Title: Os01g0752800, Os01g0752800 protein in Oryza sativa

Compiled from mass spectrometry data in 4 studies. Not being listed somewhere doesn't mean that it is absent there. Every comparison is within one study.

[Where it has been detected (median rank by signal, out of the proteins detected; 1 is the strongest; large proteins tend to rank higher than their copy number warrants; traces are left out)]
seed [rank 1700 of 6000 (1 study)]
cultured cells [rank 1100 of 1900 (1 study)]
leaf [rank 4300 of 6800 (2 studies, 4000 to 4600)]

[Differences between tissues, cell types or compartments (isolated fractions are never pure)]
Oryza sativa | seed vs leaf | 30-fold higher (n=3)